Title: NCL (Nucleolin), Equus caballus

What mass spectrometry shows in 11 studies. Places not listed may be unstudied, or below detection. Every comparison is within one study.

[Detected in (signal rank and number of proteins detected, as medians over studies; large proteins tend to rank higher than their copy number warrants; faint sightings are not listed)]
  endometrium; #130 of 2000 (1 study)
  yolk sac fluid; #92 of 660 (1 study)
  dental pulp; #120 of 880 (1 study)
  superficial digital flexor tendon; #330 of 4600 (1 study)
  common digital extensor tendon; #380 of 3800 (1 study)
  myofibroblasts; #470 of 3200 (1 study)
  articular cartilage; #470 of 3000 (1 study)
  right ventricle; #580 of 4600 (1 study)
  deep digital flexor tendon; #620 of 3900 (1 study)
  synovial fluid; #360 of 670 (1 study)
  left atrium; #780 of 3100 (3 studies, 570 to 1300)
  right atrium; #970 of 3900 (2 studies, 570 to 1400)
  left ventricle; #1100 of 3600 (2 studies, 590 to 1600)

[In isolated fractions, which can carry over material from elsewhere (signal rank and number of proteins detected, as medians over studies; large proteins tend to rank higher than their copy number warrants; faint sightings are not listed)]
  superficial digital flexor tendon, interfascicular matrix; #85 of 370 (1 study)

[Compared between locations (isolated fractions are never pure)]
  Equus caballus | deep digital flexor tendon vs common digital extensor tendon | 1.7× lower (n=19)